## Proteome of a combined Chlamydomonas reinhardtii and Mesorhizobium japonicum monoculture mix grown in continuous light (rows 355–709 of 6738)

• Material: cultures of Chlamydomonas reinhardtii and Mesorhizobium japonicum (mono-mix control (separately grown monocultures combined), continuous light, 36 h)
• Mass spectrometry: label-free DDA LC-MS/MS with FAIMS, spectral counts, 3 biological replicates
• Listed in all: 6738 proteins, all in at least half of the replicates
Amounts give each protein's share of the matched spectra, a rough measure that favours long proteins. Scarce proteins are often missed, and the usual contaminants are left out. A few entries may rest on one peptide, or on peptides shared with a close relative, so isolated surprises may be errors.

Uncharacterized protein (CHLRE_03g145647v5): 0.047%; Dihydroxy-acid dehydratase 1 (ilvD1) from Mesorhizobium japonicum: 0.047%; Histone deacetylase interacting domain-containing protein (CHLRE_03g180800v5): 0.047%; Aspartate aminotransferase (CHLRE_09g387726v5): 0.047%; Peroxiredoxin (CHLRE_02g114600v5): 0.047%; CBM20 domain-containing protein (CHLRE_09g394547v5): 0.047%; Aldehyde dehydrogenase domain-containing protein (CHLRE_12g500150v5): 0.047%; Large ribosomal subunit protein uL2 (rplB) from Mesorhizobium japonicum: 0.047%; Guanosine nucleotide diphosphate dissociation inhibitor (CHLRE_09g388467v5): 0.047%; Dynamin-related GTPase (CHLRE_02g079550v5): 0.047%.
methylenetetrahydrofolate reductase (NADH) (CHLRE_10g433600v5): 0.047%; Inosine-5'-monophosphate dehydrogenase (CHLRE_14g614300v5): 0.047%; ADP,ATP carrier protein (CHLRE_08g358526v5): 0.047%; 40S ribosomal protein S7 (CHLRE_12g498900v5): 0.047%; ATP phosphoribosyltransferase (CHLRE_09g410650v5): 0.047%; G domain-containing protein (CHLRE_14g616600v5): 0.047%; Phosphoglycerate dehydrogenase (CHLRE_07g344550v5): 0.046%; Prolyl endopeptidase (CHLRE_17g697650v5): 0.046%; Uncharacterized protein (CHLRE_17g701700v5): 0.046%; Uncharacterized protein (CHLRE_12g494100v5): 0.046%.
UvrABC system protein A (uvrA) from Mesorhizobium japonicum: 0.046%; Adenylosuccinate lyase (CHLRE_13g565450v5): 0.046%; Kinesin motor domain-containing protein (CHLRE_03g164050v5): 0.046%; ABC transporter substrate-binding protein (WP_044547875.1) from Mesorhizobium japonicum: 0.046%; Uncharacterized protein (CHLRE_01g011000v5): 0.046%; Eukaryotic translation initiation factor 5A (CHLRE_02g097400v5): 0.046%; polyamine ABC transporter substrate-binding protein (WP_010914119.1) from Mesorhizobium japonicum: 0.046%; Methionine synthase reductase (CHLRE_16g683550v5): 0.046%; BP28 C-terminal domain-containing protein (CHLRE_12g548000v5): 0.046%; anthranilate synthase (WP_044550846.1) from Mesorhizobium japonicum: 0.046%.
Leucine--tRNA ligase (leuS) from Mesorhizobium japonicum: 0.045%; porin (WP_010912127.1) from Mesorhizobium japonicum: 0.045%; Uncharacterized protein (CHLRE_13g581600v5): 0.045%; serine--tRNA ligase (CHLRE_03g189400v5): 0.045%; Phosphate-binding protein PstS (pstS) from Mesorhizobium japonicum: 0.045%; Aminomethyltransferase (CHLRE_03g193750v5): 0.045%; Aconitase/3-isopropylmalate dehydratase large subunit alpha/beta/alpha domain-containing protein (CHLRE_01g004500v5): 0.045%; peptidylprolyl isomerase (CHLRE_01g001750v5): 0.045%; Glycerol-3-phosphate dehydrogenase [NAD(+)] (CHLRE_01g053000v5): 0.045%; V-type proton ATPase subunit a (CHLRE_09g402500v5): 0.045%.
Nucleolar protein 56 (CHLRE_12g525200v5): 0.045%; Thioredoxin domain-containing protein (CHLRE_02g142351v5): 0.045%; Uncharacterized protein (CHLRE_09g415550v5): 0.045%; DNA-directed RNA polymerase subunit alpha (rpoA) from Mesorhizobium japonicum: 0.045%; Ribosomal protein (CHLRE_02g088900v5): 0.045%; alpha-2-macroglobulin family protein (WP_010910338.1) from Mesorhizobium japonicum: 0.045%; SurA N-terminal domain-containing protein (WP_010909523.1) from Mesorhizobium japonicum: 0.045%; ribose-5-phosphate isomerase (CHLRE_03g187450v5): 0.045%; Importin subunit alpha (CHLRE_04g215850v5): 0.045%; Coatomer subunit gamma (CHLRE_06g310750v5): 0.045%.
Histone H4 (H4-I): 0.045%; Uncharacterized protein (CHLRE_06g281600v5): 0.045%; RNA-polymerase II-associated protein 3-like C-terminal domain-containing protein (CHLRE_12g556100v5): 0.045%; Elongation factor Tu (CHLRE_06g259150v5): 0.045%; Uncharacterized protein (CHLRE_09g416350v5): 0.045%; Uncharacterized protein (CHLRE_07g339700v5): 0.045%; T-complex protein 1 subunit epsilon (CHLRE_03g156750v5): 0.045%; HP domain-containing protein (CHLRE_12g524400v5): 0.045%; ARID domain-containing protein (CHLRE_12g508050v5): 0.045%; methionine--tRNA ligase (CHLRE_02g087950v5): 0.044%.
GRIP domain-containing protein (CHLRE_05g236050v5): 0.044%; Uroporphyrinogen decarboxylase (CHLRE_11g467700v5): 0.044%; Enolase (eno) from Mesorhizobium japonicum: 0.044%; Uncharacterized protein (CHLRE_14g630847v5): 0.044%; Aminotransferase class V domain-containing protein (CHLRE_01g005150v5): 0.044%; 2-oxoglutarate dehydrogenase E1 component (WP_010912332.1) from Mesorhizobium japonicum: 0.044%; 40S ribosomal protein S21 (CHLRE_03g203450v5): 0.044%; Cytochrome b6-f complex subunit petO, chloroplastic (PETO): 0.044%; 1-phosphatidylinositol 4-kinase (CHLRE_05g245550v5): 0.044%; Pyruvate dehydrogenase E1 component subunit alpha (CHLRE_02g099850v5): 0.043%.
Uncharacterized protein (CHLRE_02g093650v5): 0.043%; AAA+ ATPase domain-containing protein (CHLRE_14g625400v5): 0.043%; Prolyl endopeptidase (CHLRE_12g541800v5): 0.043%; 20 kDa chaperonin, chloroplastic (CHLRE_08g358562v5): 0.043%; NAD-glutamate dehydrogenase (WP_044548412.1) from Mesorhizobium japonicum: 0.043%; Tol-Pal system beta propeller repeat protein TolB (WP_244420819.1) from Mesorhizobium japonicum: 0.043%; ArsA/GET3 Anion-transporting ATPase-like domain-containing protein (CHLRE_24g755097v5): 0.043%; helicase (WP_044548382.1) from Mesorhizobium japonicum: 0.043%; Small ribosomal subunit protein uS4 (rpsD) from Mesorhizobium japonicum: 0.043%; 60S ribosomal protein L13 (CHLRE_14g630100v5): 0.043%.
NADP-dependent isocitrate dehydrogenase (WP_010909079.1) from Mesorhizobium japonicum: 0.043%; fructose-bisphosphate aldolase class I (WP_044550977.1) from Mesorhizobium japonicum: 0.043%; xanthine dehydrogenase family protein molybdopterin-binding subunit (WP_010910804.1) from Mesorhizobium japonicum: 0.043%; AAA+ ATPase domain-containing protein (CHLRE_04g216600v5): 0.043%; CCT-theta (CHLRE_03g168450v5): 0.043%; 40S ribosomal protein S6 (CHLRE_09g400650v5): 0.043%; polysaccharide biosynthesis tyrosine autokinase (WP_010913094.1) from Mesorhizobium japonicum: 0.043%; Succinate--CoA ligase [ADP-forming] subunit beta (sucC) from Mesorhizobium japonicum: 0.043%; Adenosine kinase (CHLRE_03g204601v5): 0.043%; Uncharacterized protein (CHLRE_16g657550v5): 0.043%.
Uncharacterized protein (CHLRE_06g300550v5): 0.043%; pyridoxal phosphate-dependent aminotransferase (WP_010911001.1) from Mesorhizobium japonicum: 0.043%; Pyruvate kinase (CHLRE_12g533550v5): 0.043%; Uncharacterized protein (CHLRE_09g408851v5): 0.043%; PBP domain-containing protein (CHLRE_15g635067v5): 0.043%; Malate synthase G (glcB) from Mesorhizobium japonicum: 0.043%; protein disulfide-isomerase (CHLRE_01g033550v5): 0.042%; RRM domain-containing protein (CHLRE_09g392350v5): 0.042%; Uncharacterized protein (CHLRE_17g702200v5): 0.042%; Arginine--tRNA ligase (argS) from Mesorhizobium japonicum: 0.042%.
glutathione transferase (CHLRE_17g742300v5): 0.042%; Large ribosomal subunit protein uL23c (CHLRE_06g282500v5): 0.042%; Peptidase M24 domain-containing protein (CHLRE_13g604650v5): 0.042%; Porphobilinogen deaminase, chloroplastic (CHLRE_16g663900v5): 0.042%; dihydroxy-acid dehydratase family protein (WP_010913199.1) from Mesorhizobium japonicum: 0.042%; Ubiquitin carboxyl-terminal hydrolase (CHLRE_02g080350v5): 0.042%; Uncharacterized protein (CHLRE_09g409350v5): 0.042%; Mg-protoporphyrin IX chelatase (CHLRE_05g242000v5): 0.042%; Clp R domain-containing protein (CHLRE_11g467575v5): 0.042%; Alanine--tRNA ligase (CHLRE_08g368900v5): 0.042%.
Golgi apparatus protein 1 (CHLRE_12g512000v5): 0.041%; 4-hydroxy-3-methylbut-2-enyl diphosphate reductase (CHLRE_08g372950v5): 0.041%; Translation factor GUF1 homolog, chloroplastic (CHLRE_03g165000v5): 0.041%; Methionine--tRNA ligase (metG) from Mesorhizobium japonicum: 0.041%; EF-hand domain-containing protein (CHLRE_03g200050v5): 0.041%; phenylalanine--tRNA ligase (CHLRE_13g603900v5): 0.041%; alpha-glucosidase family protein (WP_010912954.1) from Mesorhizobium japonicum: 0.041%; Uncharacterized protein (CHLRE_17g723250v5): 0.041%; Intron-binding protein aquarius (CHLRE_06g300750v5): 0.041%; Uncharacterized protein (CHLRE_12g517150v5): 0.041%.
Chorismate synthase (CHLRE_03g145747v5): 0.041%; NAC-A/B domain-containing protein (CHLRE_15g635600v5): 0.041%; cysteine-S-conjugate beta-lyase (CHLRE_16g669550v5): 0.041%; threonine--tRNA ligase (CHLRE_10g421600v5): 0.041%; Low molecular mass early light-induced protein (CHLRE_03g199535v5): 0.041%; MGS-like domain-containing protein (CHLRE_12g537581v5): 0.041%; AAA+ ATPase domain-containing protein (CHLRE_10g439150v5): 0.041%; 3-phosphoshikimate 1-carboxyvinyltransferase (CHLRE_03g181300v5): 0.04%; Peptidase M20 dimerisation domain-containing protein (CHLRE_12g508500v5): 0.04%; Large ribosomal subunit protein eL14 domain-containing protein (CHLRE_17g701200v5): 0.04%.
AAA+ ATPase domain-containing protein (CHLRE_07g352350v5): 0.04%; pyridoxal 5'-phosphate synthase (glutamine hydrolyzing) (CHLRE_15g643550v5): 0.04%; Glutamate--tRNA ligase 1 (gltX1) from Mesorhizobium japonicum: 0.04%; aspartate carbamoyltransferase (CHLRE_02g079700v5): 0.04%; HTH La-type RNA-binding domain-containing protein (CHLRE_10g441200v5): 0.04%; oligopeptidase A (CHLRE_13g572900v5): 0.04%; pullulanase (CHLRE_11g476650v5): 0.04%; Alpha-amylase (CHLRE_08g384750v5): 0.04%; 26S proteasome non-ATPase regulatory subunit 1 homolog (CHLRE_17g727950v5): 0.04%; Ribonucleoside-diphosphate reductase (CHLRE_12g492950v5): 0.04%.
pyruvate dehydrogenase complex dihydrolipoamide acetyltransferase (WP_010909333.1) from Mesorhizobium japonicum: 0.04%; Uncharacterized protein (CHLRE_17g707900v5): 0.04%; Small ribosomal subunit protein uS2 (rpsB) from Mesorhizobium japonicum: 0.04%; Phosphoribosylformylglycinamidine synthase subunit PurL (purL) from Mesorhizobium japonicum: 0.04%; Beta-adaptin appendage C-terminal subdomain domain-containing protein (CHLRE_11g478156v5): 0.04%; hypothetical protein (WP_244420853.1) from Mesorhizobium japonicum: 0.04%; Hyaluronan/mRNA-binding protein domain-containing protein (CHLRE_09g393358v5): 0.04%; phosphomethylpyrimidine synthase ThiC (WP_044548955.1) from Mesorhizobium japonicum: 0.04%; Elongation factor Tu, chloroplastic (CHLRE_07g335200v5): 0.039%; BRO1 domain-containing protein (CHLRE_01g004350v5): 0.039%.
Dolichyl-diphosphooligosaccharide--protein glycosyltransferase 48 kDa subunit (CHLRE_14g614100v5): 0.039%; AAA+ ATPase domain-containing protein (CHLRE_17g710150v5): 0.039%; DNA polymerase I (WP_044548331.1) from Mesorhizobium japonicum: 0.039%; Protein ROOT HAIR DEFECTIVE 3 homolog (CHLRE_10g439600v5): 0.039%; Small ribosomal subunit protein eS19 (CHLRE_02g106600v5): 0.039%; translational GTPase TypA (WP_010912191.1) from Mesorhizobium japonicum: 0.039%; P-type Ca(2+) transporter (CHLRE_05g242350v5): 0.039%; Suppressor of forked domain-containing protein (CHLRE_16g670300v5): 0.039%; Protein GrpE (grpE) from Mesorhizobium japonicum: 0.039%; Acetyl-coenzyme A synthetase (acsA) from Mesorhizobium japonicum: 0.039%.
S1 motif domain-containing protein (CHLRE_09g403182v5): 0.039%; Uncharacterized protein (CHLRE_03g146167v5): 0.039%; NADH:ubiquinone reductase (non-electrogenic) (CHLRE_19g750547v5): 0.039%; H(+)-exporting diphosphatase (CHLRE_09g394436v5): 0.039%; Eukaryotic translation initiation factor 5B (CHLRE_02g078100v5): 0.039%; Malate dehydrogenase (mdh) from Mesorhizobium japonicum: 0.038%; Large ribosomal subunit protein uL11 (rplK) from Mesorhizobium japonicum: 0.038%; C2H2-type domain-containing protein (CHLRE_03g152150v5): 0.038%; AAA+ ATPase domain-containing protein (CHLRE_03g144967v5): 0.038%; Probable N-acetyl-gamma-glutamyl-phosphate reductase, chloroplastic (CHLRE_03g146187v5): 0.038%.
Citrate synthase (CHLRE_12g514750v5): 0.038%; AAA+ ATPase domain-containing protein (CHLRE_13g603225v5): 0.038%; sulfate ABC transporter substrate-binding protein (WP_010910347.1) from Mesorhizobium japonicum: 0.038%; hypothetical protein (WP_010911155.1) from Mesorhizobium japonicum: 0.038%; proline--tRNA ligase (CHLRE_09g406200v5): 0.038%; Splicing factor 3A subunit 1 (CHLRE_06g307450v5): 0.038%; TOG domain-containing protein (CHLRE_03g149800v5): 0.038%; Small ribosomal subunit protein uS15 N-terminal domain-containing protein (CHLRE_07g331900v5): 0.038%; Chlorophyll a-b binding protein, chloroplastic (CHLRE_06g285250v5): 0.038%; Phenylalanine--tRNA ligase beta subunit (pheT) from Mesorhizobium japonicum: 0.038%.
UDP-glucose 4-epimerase (CHLRE_04g214502v5): 0.038%; 4-alpha-glucanotransferase (CHLRE_03g181500v5): 0.038%; RNA helicase (CHLRE_12g539100v5): 0.038%; RNA helicase (CHLRE_04g223850v5): 0.038%; xanthine dehydrogenase family protein molybdopterin-binding subunit (WP_010910532.1) from Mesorhizobium japonicum: 0.038%; Serine/threonine-protein phosphatase (CHLRE_01g050850v5): 0.038%; Uncharacterized protein (CHLRE_11g467400v5): 0.038%; leucine--tRNA ligase (CHLRE_13g578451v5): 0.038%; Uncharacterized protein (CHLRE_01g002500v5): 0.038%; NusG-like N-terminal domain-containing protein (CHLRE_06g284550v5): 0.038%.
Uncharacterized protein (CHLRE_17g720450v5): 0.037%; phenylalanine--tRNA ligase (CHLRE_02g079600v5): 0.037%; Magnesium-protoporphyrin IX methyltransferase C-terminal domain-containing protein (CHLRE_12g498550v5): 0.037%; Phototropin (PHOT): 0.037%; RuvB-like helicase (CHLRE_09g414050v5): 0.037%; Cytosol aminopeptidase domain-containing protein (CHLRE_01g007700v5): 0.037%; Importin N-terminal domain-containing protein (CHLRE_01g034000v5): 0.037%; Lysine--tRNA ligase (CHLRE_06g296250v5): 0.037%; ATP-dependent Clp protease ATP-binding subunit ClpX (clpX) from Mesorhizobium japonicum: 0.037%; fructose-bisphosphatase (CHLRE_12g510650v5): 0.037%.
20 kDa chaperonin, chloroplastic (CHLRE_12g505850v5): 0.037%; pyruvate dehydrogenase (acetyl-transferring) (CHLRE_03g194200v5): 0.037%; Peptidyl-prolyl cis-trans isomerase (CHLRE_06g284900v5): 0.037%; Arginine biosynthesis bifunctional protein ArgJ (argJ) from Mesorhizobium japonicum: 0.037%; Crooked neck protein (CHLRE_14g621000v5): 0.037%; Rhodanese domain-containing protein (CHLRE_09g416850v5): 0.037%; Photosystem I reaction center subunit III, chloroplastic (PSAF): 0.036%; RNA helicase (CHLRE_03g182950v5): 0.036%; DNA replication licensing factor MCM5 (CHLRE_01g023150v5): 0.036%; plant cystathionine gamma-synthase (CHLRE_03g144627v5): 0.036%.
fumarate hydratase (CHLRE_06g254400v5): 0.036%; tetratricopeptide repeat-containing sulfotransferase family protein (WP_044548269.1) from Mesorhizobium japonicum: 0.036%; SAP domain-containing protein (CHLRE_09g394065v5): 0.036%; Nucleoside diphosphate kinase (ndk) from Mesorhizobium japonicum: 0.036%; Uncharacterized protein (CHLRE_12g535851v5): 0.036%; Ribulose-phosphate 3-epimerase (CHLRE_12g511900v5): 0.036%; Uncharacterized protein (CHLRE_05g234637v5): 0.036%; Uncharacterized protein (CHLRE_07g340200v5): 0.036%; GMP synthase [glutamine-hydrolyzing] (CHLRE_02g092900v5): 0.036%; Mitochondrial proton/calcium exchanger protein (CHLRE_15g639150v5): 0.036%.
Uncharacterized protein (CHLRE_07g338050v5): 0.036%; Cytochrome c peroxidase, mitochondrial (CHLRE_09g401886v5): 0.036%; Cysteine synthase (CHLRE_16g685550v5): 0.036%; Intraflagellar transport protein 172 (IFT172): 0.036%; Uncharacterized protein (CHLRE_17g722750v5): 0.036%; PDZ domain-containing protein (CHLRE_01g031100v5): 0.036%; Uncharacterized protein (CHLRE_02g104951v5): 0.036%; Eukaryotic translation initiation factor 3 subunit G (CHLRE_06g269450v5): 0.036%; Alpha-2-macroglobulin domain-containing protein (CHLRE_16g677765v5): 0.036%; 60S ribosomal protein L13a (CHLRE_12g532550v5): 0.036%.
CTP synthase (CHLRE_09g406050v5): 0.036%; acetyl-CoA C-acyltransferase (CHLRE_17g723650v5): 0.036%; Branched-chain-amino-acid aminotransferase (CHLRE_05g245900v5): 0.036%; Uncharacterized protein (CHLRE_12g522000v5): 0.036%; C2 NT-type domain-containing protein (CHLRE_09g392655v5): 0.036%; cysteine--tRNA ligase (CHLRE_03g169850v5): 0.036%; Uncharacterized protein (CHLRE_08g382800v5): 0.036%; single-stranded DNA-binding protein (WP_244420851.1) from Mesorhizobium japonicum: 0.036%; glycine--tRNA ligase (CHLRE_10g433000v5): 0.036%; Nascent polypeptide-associated complex subunit beta (CHLRE_03g213537v5): 0.036%.
Protein arginine N-methyltransferase domain-containing protein (CHLRE_12g558100v5): 0.036%; Small ribosomal subunit protein uS9 (rpsI) from Mesorhizobium japonicum: 0.036%; Obg-like ATPase 1 (CHLRE_13g562150v5): 0.036%; 60S ribosomal protein L27 (CHLRE_17g701650v5): 0.036%; RNA helicase (CHLRE_17g727700v5): 0.036%; glutamate-5-semialdehyde dehydrogenase (CHLRE_03g146527v5): 0.036%; T-complex protein 1 subunit gamma (CHLRE_10g443250v5): 0.036%; BAT2 N-terminal domain-containing protein (CHLRE_01g013600v5): 0.035%; Pyruvate kinase (CHLRE_05g234700v5): 0.035%; T-complex protein 1 subunit eta (CHLRE_01g026550v5): 0.035%.
2-isopropylmalate synthase (WP_080511845.1) from Mesorhizobium japonicum: 0.035%; Aminoacyl-transfer RNA synthetases class-II family profile domain-containing protein (CHLRE_02g142352v5): 0.035%; ATP-dependent Clp protease proteolytic subunit (CHLRE_12g486100v5): 0.035%; UDP-glucose/GDP-mannose dehydrogenase family protein (WP_010913083.1) from Mesorhizobium japonicum: 0.035%; Glycerol-3-phosphate dehydrogenase [NAD(+)] (CHLRE_10g421700v5): 0.035%; tripeptidyl-peptidase II (CHLRE_16g675350v5): 0.035%; assimilatory sulfite reductase (ferredoxin) (CHLRE_16g693202v5): 0.035%; DegQ family serine endoprotease (WP_044547535.1) from Mesorhizobium japonicum: 0.035%; Uncharacterized protein (CHLRE_06g251400v5): 0.035%; Uncharacterized protein (CHLRE_01g061077v5): 0.035%.
Uncharacterized protein (CHLRE_06g249750v5): 0.035%; Uncharacterized protein (CHLRE_06g278225v5): 0.035%; ATP-dependent Clp protease proteolytic subunit (CHLRE_12g500950v5): 0.035%; Large ribosomal subunit protein bL28c (CHLRE_06g265800v5): 0.035%; SMP-LTD domain-containing protein (CHLRE_01g044600v5): 0.035%; AAA family ATPase (WP_010911158.1) from Mesorhizobium japonicum: 0.035%; signal-recognition-particle GTPase (CHLRE_11g479750v5): 0.035%; PRC-barrel domain-containing protein (WP_010911875.1) from Mesorhizobium japonicum: 0.034%; Uridine 5'-monophosphate synthase (CHLRE_01g048950v5): 0.034%; LciD (CHLRE_04g222800v5): 0.034%.
Uncharacterized protein (CHLRE_08g380201v5): 0.034%; Importin N-terminal domain-containing protein (CHLRE_13g562450v5): 0.034%; Eukaryotic translation initiation factor 3 subunit 7 (CHLRE_05g242300v5): 0.034%; protein disulfide-isomerase (CHLRE_07g326600v5): 0.034%; Clathrin adaptor alpha/beta/gamma-adaptin appendage Ig-like subdomain domain-containing protein (CHLRE_12g488850v5): 0.034%; Transmembrane 9 superfamily member (CHLRE_10g439850v5): 0.034%; Enoyl reductase (ER) domain-containing protein (CHLRE_03g207800v5): 0.034%; AAA+ ATPase domain-containing protein (CHLRE_13g568400v5): 0.034%; UDP-glucuronate decarboxylase (CHLRE_03g169400v5): 0.034%; type I DNA topoisomerase (WP_010909698.1) from Mesorhizobium japonicum: 0.034%.
GMP synthase [glutamine-hydrolyzing] (guaA) from Mesorhizobium japonicum: 0.034%; Uncharacterized protein (CHLRE_10g428050v5): 0.034%; glutathione-disulfide reductase (CHLRE_09g396252v5): 0.034%; ABC transporter domain-containing protein (CHLRE_01g034950v5): 0.034%; ABC transporter domain-containing protein (CHLRE_14g618400v5): 0.034%; Uncharacterized protein (CHLRE_16g688050v5): 0.034%; Eukaryotic translation initiation factor 3 subunit I (CHLRE_03g194400v5): 0.034%; Aspartate aminotransferase (CHLRE_06g257950v5): 0.034%; Uncharacterized protein (CHLRE_03g146487v5): 0.034%; Photosystem I reaction center subunit IV, chloroplastic (PSAE): 0.034%.
CoA carboxyltransferase N-terminal domain-containing protein (CHLRE_12g484000v5): 0.034%; Uncharacterized protein (CHLRE_03g200250v5): 0.034%; RNA helicase (CHLRE_06g306850v5): 0.034%; Isopropylmalate dehydrogenase-like domain-containing protein (CHLRE_02g143250v5): 0.034%; amidophosphoribosyltransferase (CHLRE_05g234638v5): 0.034%; Probable cytosol aminopeptidase (pepA) from Mesorhizobium japonicum: 0.033%; EF-hand domain-containing protein (CHLRE_03g197500v5): 0.033%; MI domain-containing protein (CHLRE_17g696250v5): 0.033%; DNA-directed RNA polymerase subunit (CHLRE_16g680900v5): 0.033%; Translation initiation factor IF-3 (infC) from Mesorhizobium japonicum: 0.033%.
Bifunctional lysine-specific demethylase and histidyl-hydroxylase (CHLRE_07g356600v5): 0.033%; Protein-export protein SecB (secB) from Mesorhizobium japonicum: 0.033%; Uncharacterized protein (CHLRE_07g316000v5): 0.033%; Uncharacterized protein (CHLRE_02g111450v5): 0.033%; DNA ligase (ligA) from Mesorhizobium japonicum: 0.033%; GrpE protein homolog (CHLRE_14g632000v5): 0.033%; tetratricopeptide repeat protein (WP_044549725.1) from Mesorhizobium japonicum: 0.033%; MDR-like ABC transporter (CHLRE_17g725200v5): 0.033%; Phosphate acetyltransferase (CHLRE_17g699000v5): 0.033%; NAD(P)-binding domain-containing protein (CHLRE_02g083800v5): 0.033%.
Large ribosomal subunit protein uL6 alpha-beta domain-containing protein (CHLRE_09g415950v5): 0.033%; Uncharacterized protein (CHLRE_06g302700v5): 0.033%; Uncharacterized protein (CHLRE_11g481500v5): 0.033%; Small ribosomal subunit protein uS7 domain-containing protein (CHLRE_06g290950v5): 0.033%; GTP-binding protein YPTC1 (YPTC1): 0.033%; Acyl-coenzyme A oxidase (CHLRE_16g689050v5): 0.033%; 3-oxoacyl-[acyl-carrier-protein] reductase (WP_010915172.1) from Mesorhizobium japonicum: 0.033%; Large ribosomal subunit protein bL12 (rplL) from Mesorhizobium japonicum: 0.033%; TPM domain-containing protein (CHLRE_03g182150v5): 0.033%; Uncharacterized protein (CHLRE_06g298350v5): 0.033%.
Uncharacterized protein (CHLRE_01g038850v5): 0.033%; Uncharacterized protein (CHLRE_09g388726v5): 0.033%; DnaJ-like protein (CHLRE_17g701500v5): 0.033%; ornithine carbamoyltransferase (CHLRE_12g489700v5): 0.033%; Uncharacterized protein (CHLRE_08g365851v5): 0.033%; Sulfotransferase (CHLRE_09g401960v5): 0.033%; Phosphodiesterase (CHLRE_07g342350v5): 0.033%; Uncharacterized protein (CHLRE_12g497350v5): 0.033%; ABC transporter domain-containing protein (CHLRE_01g023787v5): 0.033%; DNA mismatch repair proteins mutS family domain-containing protein (CHLRE_01g003463v5): 0.032%.
SEC7 domain-containing protein (CHLRE_07g334100v5): 0.032%; GTP-binding nuclear protein (CHLRE_03g191050v5): 0.032%; Glutaredoxin-dependent peroxiredoxin (CHLRE_10g449550v5): 0.032%; Small ribosomal subunit protein uS8 (rpsH) from Mesorhizobium japonicum: 0.032%; Small ribosomal subunit protein uS13 (rpsM) from Mesorhizobium japonicum: 0.032%; Enhancer of mRNA-decapping protein 4 C-terminal domain-containing protein (CHLRE_12g553100v5): 0.032%; Oxidoreductase FAD/NAD(P)-binding domain-containing protein (CHLRE_11g481126v5): 0.032%; Mur ligase central domain-containing protein (CHLRE_12g519900v5): 0.032%; Large ribosomal subunit protein bL9 (rplI) from Mesorhizobium japonicum: 0.032%; hypothetical protein (WP_010914943.1) from Mesorhizobium japonicum: 0.032%.
polysaccharide biosynthesis/export family protein (WP_010913070.1) from Mesorhizobium japonicum: 0.032%; phosphoserine transaminase (WP_010912016.1) from Mesorhizobium japonicum: 0.032%; GRIP domain-containing protein (CHLRE_02g076100v5): 0.032%; Protein TIC 40, chloroplastic (CHLRE_12g508000v5): 0.032%; Calmodulin (P04352): 0.032%; Uncharacterized protein (CHLRE_12g558600v5): 0.032%; SAC domain-containing protein (CHLRE_09g388750v5): 0.032%; Zeta-carotene desaturase (CHLRE_07g314150v5): 0.032%; DNA sliding clamp PCNA (CHLRE_12g515850v5): 0.032%; peptidylprolyl isomerase (CHLRE_01g012150v5): 0.032%.
phosphoribosylaminoimidazole carboxylase (CHLRE_12g503300v5): 0.032%; Uncharacterized protein (CHLRE_08g359750v5): 0.032%; Splicing factor 3B subunit 3 (CHLRE_08g372800v5): 0.032%; ATP citrate synthase (CHLRE_02g088600v5): 0.032%; T-complex protein 1 subunit alpha (CHLRE_10g439100v5): 0.032%.